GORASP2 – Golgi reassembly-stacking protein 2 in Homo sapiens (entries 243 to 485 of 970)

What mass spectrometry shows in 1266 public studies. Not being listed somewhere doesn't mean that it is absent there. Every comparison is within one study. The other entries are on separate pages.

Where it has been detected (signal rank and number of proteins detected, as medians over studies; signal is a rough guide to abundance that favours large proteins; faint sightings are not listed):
- H1688 cells [no. 900 of 2200 (1 study)]
- chorionic villi [no. 760 of 1500 (1 study)]
- A549 cells [no. 1500 of 6300 (28 studies, middle half 1200 to 2000)]
- T24 cells [no. 1500 of 5700 (3 studies, 420 to 1800)]
- intestinal epithelial cell monolayers [no. 1400 of 5500 (1 study)]
- iPSC-derived dopaminergic neurons [no. 1800 of 8800 (1 study)]
- mobilized peripheral blood CD34+ cells [no. 1800 of 8300 (1 study)]
- endothelial colony forming cells [no. 1800 of 8300 (1 study)]
- peripheral blood leukocytes [no. 1200 of 4100 (1 study)]
- lung [no. 1300 of 4700 (7 studies, 960 to 2000)]
- Caki-2 cells [no. 1100 of 3300 (1 study)]
- AsPC-1 cells [no. 1200 of 4000 (3 studies, 820 to 1500)]
- gingiva [no. 740 of 1400 (1 study)]
- differentiated neural progenitor cells [no. 1500 of 5900 (1 study)]
- LNCaP AI cells [no. 1600 of 6700 (1 study)]
- MM6 cells [no. 1500 of 5900 (1 study)]
- NCI-H1975 cells [no. 1500 of 5500 (2 studies, 1300 to 1600)]
- Ishikawa cells [no. 1500 of 5400 (2 studies, 930 to 2000)]
- liver metastasis [no. 1700 of 7000 (1 study)]
- induced hepatocytes [no. 1500 of 5900 (1 study)]
- H4 cells [no. 1400 of 5100 (1 study)]
- cortical organoids [no. 1400 of 4900 (4 studies, 1200 to 1600)]
- peripheral blood AML blasts [no. 1500 of 5500 (1 study)]
- OVCAR-3 cells [no. 1900 of 8700 (2 studies)]
- circulating osteoprogenitor cells [no. 1100 of 2900 (1 study)]
- lentoid bodies [no. 1900 of 8700 (1 study)]
- nasal epithelium ALI culture (Homo sapiens with Severe acute respiratory syndrome coronavirus 2) [no. 1300 of 4300 (1 study)]
- pancreatic tumor epithelium [no. 1100 of 3200 (1 study)]
- SK-MEL-239 cells [no. 1400 of 4700 (1 study)]
- subcutaneous adipose tissue [no. 1400 of 4800 (2 studies, 1300 to 1500)]
- iPSC-derived midbrain dopaminergic neurons [no. 1700 of 6800 (2 studies, 1300 to 2000)]
- MOLM-13 cells [no. 1500 of 5800 (3 studies, 1500 to 2500)]
- iPSC-derived astrocytes (Homo sapiens with JC polyomavirus) [no. 1800 of 7600 (1 study)]
- liver spheroids [no. 1600 of 5900 (1 study)]
- EOL-1 cells [no. 1600 of 5900 (1 study)]
- ECRF24 cells [no. 1200 of 3300 (1 study)]
- urothelial tumor cells [no. 1200 of 3700 (1 study)]
- SU.86.86 cells [no. 1800 of 7900 (1 study)]
- KM12 cells [no. 1500 of 5500 (2 studies, 1300 to 1700)]
- breast tumor [no. 1200 of 3700 (6 studies, 1000 to 2500)]
- EGI-1 cells [no. 1600 of 5800 (1 study)]
- pancreatic islets [no. 1400 of 4700 (3 studies, 610 to 1700)]
- monocyte-derived macrophages [no. 1500 of 5000 (8 studies, middle half 1300 to 1600)]
- Hs 766T cells [no. 1000 of 2400 (2 studies, 960 to 1100)]
- keratinocytes [no. 1300 of 4100 (6 studies, 960 to 2400)]
- exocrine pancreas parenchyma [no. 1000 of 2500 (1 study)]
- OE19 cells [no. 1200 of 3200 (1 study)]
- dental pulp stem cells [no. 1400 of 4400 (1 study)]
- fibroblasts (Homo sapiens with Murine respirovirus) [no. 1800 of 7300 (1 study)]
- HCT116 cells [no. 1500 of 5300 (33 studies, middle half 1100 to 1700)]
- HEK293 cells [no. 1600 of 5900 (48 studies, middle half 1300 to 2200)]
- endothelial cells [no. 1400 of 4300 (1 study)]
- hTERT-BJ-5ta fibroblasts [no. 1000 of 2300 (1 study)]
- coronary artery smooth muscle cells [no. 1300 of 3600 (2 studies)]
- LX-2 cells [no. 1800 of 7300 (2 studies, 1600 to 2000)]
- nasal epithelium ALI culture [no. 1400 of 4300 (1 study)]
- neurons [no. 1600 of 5800 (1 study)]
- SK-BR-3 cells [no. 1600 of 5600 (3 studies, 870 to 2800)]
- HUVEC-CS cells [no. 1600 of 5900 (1 study)]
- platelets [no. 1300 of 3500 (5 studies, 1000 to 1400)]
- CD8+ T cells [no. 1100 of 2800 (2 studies, 630 to 1600)]
- RPMI-8226 cells [no. 1700 of 6200 (2 studies, 1100 to 2200)]
- retinal pigment epithelium [no. 1800 of 7100 (1 study)]
- acute myeloid leukemia cells [no. 1400 of 4300 (1 study)]
- RPE1 cells [no. 1400 of 4600 (3 studies, 1200 to 1500)]
- Panc-1 cells [no. 1700 of 6600 (5 studies, 830 to 3200)]
- head and neck squamous cell carcinoma tumor [no. 2100 of 9200 (1 study)]
- Huh7 cells (Homo sapiens with MERS coronavirus) [no. 1800 of 6900 (1 study)]
- fibroblasts [no. 1800 of 6800 (5 studies, 1400 to 2000)]
- adrenal medulla [no. 1100 of 2400 (1 study)]
- HL-60 cells [no. 1500 of 4800 (4 studies, 1400 to 1900)]
- rectal cancer [no. 1400 of 4000 (1 study)]
- N/TERT keratinocytes [no. 1500 of 4700 (1 study)]
- LOUCY cells [no. 1300 of 3600 (1 study)]
- NCI-H292 cells [no. 970 of 2000 (1 study)]
- DKFZ-BT66 cells [no. 1600 of 5700 (1 study)]
- B-ALL cells [no. 930 of 1800 (1 study)]
- pancreatic cancer cell lines [no. 1300 of 3500 (1 study)]
- pancreatic stroma [no. 1600 of 5300 (1 study)]
- Capan-2 cells [no. 1100 of 2400 (3 studies, 1000 to 1400)]
- granulosa cells [no. 1400 of 4000 (4 studies, 880 to 1500)]
- memory T cells [no. 1600 of 5500 (1 study)]
- OVCAR-8 cells [no. 1700 of 6000 (3 studies, 1300 to 3800)]
- MM.1S cells [no. 1600 of 5600 (8 studies, middle half 1200 to 2000)]
- U937 cells [no. 1600 of 5400 (6 studies, 690 to 4200)]
- glioblastoma cells [no. 1800 of 6400 (5 studies, 1000 to 2800)]
- dermal microvascular endothelial cells [no. 1800 of 6700 (2 studies, 1700 to 1800)]
- T47D cells [no. 1500 of 4800 (7 studies, 1000 to 3100)]
- astrocytes [no. 1400 of 4000 (3 studies, 1000 to 1400)]
- pancreatic β-like cell spheroids [no. 1100 of 2400 (1 study)]
- colorectal tumor [no. 1400 of 4000 (5 studies, 990 to 4200)]
- SKM-1 cells [no. 1700 of 6000 (1 study)]
- Jurkat cells [no. 1700 of 5900 (16 studies, middle half 1400 to 2000)]
- 293T cells [no. 1600 of 5400 (2 studies, 1600 to 1700)]
- colon [no. 1400 of 4300 (8 studies, middle half 1300 to 1600)]
- NALM-6 cells [no. 2000 of 8100 (1 study)]
- UPMM3 cells [no. 1300 of 3200 (1 study)]
- transplanted colon organoids [no. 1500 of 4700 (1 study)]
- MCF10A cells [no. 1700 of 5600 (9 studies, middle half 1300 to 2000)]
- HPAC cells [no. 1100 of 2400 (3 studies, 820 to 1500)]
- ascending colon [no. 1100 of 2300 (1 study)]
- frontal lobe [no. 1200 of 3000 (1 study)]
- lung microvascular endothelial cells [no. 1500 of 4600 (1 study)]
- peripheral blood leukemia cells [no. 1700 of 5600 (3 studies, 1400 to 2000)]
- RKO cells [no. 1600 of 5200 (9 studies, middle half 1300 to 2300)]
- AML blasts [no. 1700 of 5800 (2 studies, 1500 to 1900)]
- BJ fibroblasts [no. 1100 of 2500 (1 study)]
- UMRC-2 cells [no. 1100 of 2400 (1 study)]
- HEK293T cells [no. 1600 of 5200 (47 studies, middle half 1100 to 2000)]
- iPSC-derived myoblasts [no. 1700 of 5700 (1 study)]
- PC-3 and PC-3M cells [no. 1100 of 2600 (1 study)]
- craniopharyngioma [no. 1300 of 3600 (1 study)]
- CCRF-CEM cells [no. 1400 of 3600 (1 study)]
- MDA-MB-231 cells [no. 1500 of 4700 (34 studies, middle half 1300 to 1700)]
- BT-549 cells [no. 1700 of 5900 (4 studies, 1500 to 4200)]
- endometrial stromal cells [no. 810 of 1300 (1 study)]
- NB4 cells [no. 1600 of 4900 (2 studies, 1300 to 1900)]
- esophagus [no. 1300 of 3400 (5 studies, 1300 to 3000)]
- HPB-ALL cells [no. 1300 of 3200 (1 study)]
- C3A cells [no. 1300 of 3400 (1 study)]
- CD34+ bone marrow cells [no. 1500 of 4100 (1 study)]
- myospheres [no. 1100 of 2500 (1 study)]
- NCH82 cells [no. 1200 of 2600 (1 study)]
- WPMY-1 cells [no. 1300 of 3100 (1 study)]
- iPSC-derived astrocytes [no. 1900 of 6800 (4 studies, 1400 to 3500)]
- ALL-SIL cells [no. 1300 of 3300 (1 study)]
- A549-ACE2 cells [no. 1700 of 5700 (3 studies, 1400 to 3400)]
- iPSC-derived cardiac cells [no. 1900 of 6800 (1 study)]
- KARPAS-45 cells [no. 1300 of 3400 (1 study)]
- cerebral organoids [no. 1700 of 5700 (8 studies, middle half 1500 to 2000)]
- HFF-1 cells [no. 1600 of 4700 (4 studies, 1100 to 2500)]
- skin fibroblasts [no. 1500 of 4100 (9 studies, middle half 1300 to 1800)]
- MDA-MB-436 cells [no. 930 of 1600 (1 study)]
- OKF6/TERT1 cells [no. 1500 of 4100 (1 study)]
- brain microvascular endothelial cells [no. 1600 of 4900 (5 studies, 1000 to 2000)]
- kidney organoids [no. 1400 of 3800 (2 studies, 1100 to 1700)]
- CD4+CCR6+ T cells [no. 1600 of 5000 (1 study)]
- SH-SY5Y cells [no. 1900 of 7100 (13 studies, middle half 1800 to 2200)]
- midbrain organoids [no. 1500 of 4400 (2 studies, 1500 to 1600)]
- MV4-11 cells [no. 1900 of 6700 (5 studies, 970 to 2600)]
- internal thoracic artery endothelial cells [no. 1300 of 3000 (1 study)]
- 1411H cells [no. 1100 of 2100 (1 study)]
- RERF-LC-KJ cells [no. 1300 of 3300 (1 study)]
- colon mucosa [no. 1400 of 3700 (4 studies, 1200 to 1500)]
- OCI-AML5 cells [no. 1800 of 5900 (1 study)]
- UM-UC-3 cells [no. 1300 of 3100 (1 study)]
- iPSC-derived neurons [no. 1900 of 6800 (6 studies, 1400 to 2600)]
- neuroblastoma cells [no. 1200 of 2700 (2 studies, 960 to 1500)]
- amnion [no. 1100 of 2100 (1 study)]
- adipocytes [no. 1400 of 3700 (2 studies, 910 to 1900)]
- colon organoids [no. 1400 of 3300 (3 studies, 1200 to 2000)]
- embryonic stem cells [no. 2000 of 7200 (5 studies, 1300 to 2400)]
- cancer cell lines [no. 2000 of 6900 (2 studies, 1600 to 2300)]
- NUGC cells [no. 1100 of 2200 (1 study)]
- esophageal epithelium [no. 1200 of 2500 (1 study)]
- bone marrow stromal stem cells [no. 1400 of 3700 (1 study)]
- heart left ventricle [no. 1700 of 5500 (3 studies, 1500 to 1900)]
- PEO1 cells [no. 1900 of 6300 (1 study)]
- H226 cells [no. 1300 of 3100 (1 study)]
- C1R cells [no. 1100 of 2200 (1 study)]
- PEER cells [no. 1400 of 3400 (1 study)]
- induced pluripotent stem cells [no. 2000 of 7300 (17 studies, middle half 1600 to 2300)]
- A1847 cells [no. 1600 of 4400 (1 study)]
- iPSC-derived cardioids [no. 1600 of 4600 (1 study)]
- HSB-2 cells [no. 1400 of 3300 (1 study)]
- brown adipocytes [no. 1300 of 3100 (1 study)]
- H1792 cells [no. 1300 of 2900 (1 study)]
- LS174T cells [no. 1600 of 4700 (2 studies, 1300 to 2000)]
- THP-1 cells [no. 1700 of 4800 (17 studies, middle half 1500 to 1900)]
- SNU-423 cells [no. 1900 of 6600 (1 study)]
- KYSE-270 cells [no. 2200 of 8300 (1 study)]
- JeKo-1 cells [no. 1800 of 5500 (1 study)]
- prostate tumor orthograft (Homo sapiens with Mus musculus) [no. 1300 of 3000 (1 study)]
- testis [no. 1500 of 3900 (2 studies, 1100 to 1900)]
- SCC-25 cells [no. 1400 of 3300 (1 study)]
- SW1990 cells [no. 2000 of 7000 (1 study)]
- SCC13 cells [no. 1600 of 4400 (1 study)]
- fibroblasts (Homo sapiens with human cytomegalovirus) [no. 2000 of 6600 (1 study)]
- A549 cells (Homo sapiens with Simian adenovirus Y25 with Severe acute respiratory syndrome coronavirus 2) [no. 1900 of 6400 (1 study)]
- LM3 cells [no. 1800 of 5300 (1 study)]
- Expi293F cells [no. 1400 of 3400 (1 study)]
- H460 cells [no. 1700 of 4800 (2 studies, 1600 to 1700)]
- iPSC-derived macrophages [no. 1600 of 4500 (4 studies, 1000 to 3600)]
- OCI-AML2 cells [no. 1900 of 6100 (1 study)]
- GP2d cells [no. 1900 of 6200 (1 study)]
- breast [no. 2000 of 6600 (2 studies, 1500 to 2400)]
- bile duct [no. 1700 of 4600 (1 study)]
- thoracic aorta [no. 2000 of 6800 (1 study)]
- HCA2 fibroblasts [no. 1100 of 2000 (1 study)]
- naive T cells [no. 1800 of 5400 (1 study)]
- HSC-6 cells [no. 1400 of 3200 (1 study)]
- aortic valve [no. 1500 of 3800 (1 study)]
- UPMD2 cells [no. 1400 of 3200 (1 study)]
- organotypic epidermis [no. 2000 of 6700 (1 study)]
- AC16 cells (Homo sapiens with Severe acute respiratory syndrome coronavirus 2) [no. 1600 of 4400 (1 study)]
- MOLT-16 cells [no. 1400 of 3400 (1 study)]
- SUIT-2 cells [no. 1100 of 2100 (1 study)]
- 786-O cells [no. 1100 of 1900 (2 studies, 1000 to 1100)]
- A549-ACE2 cells (Homo sapiens with Severe acute respiratory syndrome coronavirus 2) [no. 1900 of 5700 (3 studies, 1400 to 3000)]
- retina [no. 1600 of 4100 (2 studies, 1300 to 1900)]
- patient-derived glioblastoma cells [no. 1600 of 4100 (1 study)]
- NCI-H23 cells [no. 1900 of 6100 (2 studies, 1600 to 2300)]
- CaOV3 cells [no. 1800 of 5000 (1 study)]
- SUP-T1 cells [no. 1400 of 3100 (1 study)]
- HT-29 cells [no. 2100 of 7100 (6 studies, 1200 to 2700)]
- THP-1 macrophages [no. 1800 of 4900 (7 studies, 910 to 3400)]
- HFFF2 cells [no. 2000 of 6700 (1 study)]
- olfactory neuroepithelial cells [no. 1400 of 2900 (1 study)]
- bone marrow stromal cells [no. 1300 of 2800 (2 studies, 1000 to 1700)]
- ovarian carcinoma [no. 1700 of 4400 (1 study)]
- metastatic pancreatic ductal adenocarcinoma tumor [no. 2100 of 7000 (1 study)]
- TEX cells [no. 2100 of 6800 (1 study)]
- H292 cells [no. 1000 of 1700 (1 study)]
- ERα-CALUX cells [no. 1700 of 4700 (1 study)]
- U2OS cells [no. 1900 of 5400 (17 studies, middle half 1500 to 2600)]
- A2780 cells [no. 2000 of 6100 (4 studies, 500 to 2700)]
- iPSC-derived cortical neurons [no. 1900 of 5500 (2 studies, 1500 to 2200)]
- SK-N-BE(2) cells [no. 2000 of 6600 (2 studies, 1900 to 2200)]
- trophoblast stem cells [no. 1800 of 5200 (2 studies)]
- HFFF2 cells (Homo sapiens with Human betaherpesvirus 5) [no. 2100 of 6800 (1 study)]
- aortic smooth muscle cells [no. 1800 of 5300 (1 study)]
- T-REx-293 cells [no. 2100 of 7100 (2 studies, 1800 to 2500)]
- MIA PaCa-2 cells [no. 1800 of 5200 (11 studies, middle half 1400 to 2300)]
- PNT1A cells [no. 1800 of 5300 (1 study)]
- HaCaT cells [no. 1600 of 3900 (7 studies, 1000 to 3000)]
- SK-N-BE(2) cells (Homo sapiens with Human alphaherpesvirus 3) [no. 1900 of 5600 (1 study)]
- KURAMOCHI cells [no. 1800 of 5100 (1 study)]
- monocytes [no. 1400 of 3000 (3 studies, 1200 to 1600)]
- SiHa cells (Homo sapiens with Human papillomavirus type 16) [no. 1600 of 3900 (1 study)]
- amniotic fluid cells [no. 1300 of 2700 (1 study)]
- iPSC-derived neural cells [no. 2300 of 8300 (1 study)]
- liver [no. 1800 of 4800 (18 studies, middle half 1700 to 2100)]
- cardiac fibroblasts [no. 1400 of 3200 (2 studies, 1400 to 1500)]
- HFF-1 cells (Homo sapiens with Monkeypox virus) [no. 1400 of 3000 (1 study)]
- PL45 cells [no. 1300 of 2500 (1 study)]
- Patu-T cells [no. 1300 of 2800 (1 study)]
- NCI-H1650 cells [no. 1500 of 3300 (1 study)]
- distal colon [no. 1000 of 1600 (1 study)]
- Purkinje cells [no. 1500 of 3400 (1 study)]
- H1944 cells [no. 1300 of 2700 (1 study)]
- prostate cancer cells [no. 2400 of 8400 (2 studies, 2200 to 2500)]
- MCF7 and T47D cells [no. 2200 of 7400 (1 study)]
- iPS cells [no. 1600 of 3800 (4 studies, 1600 to 1900)]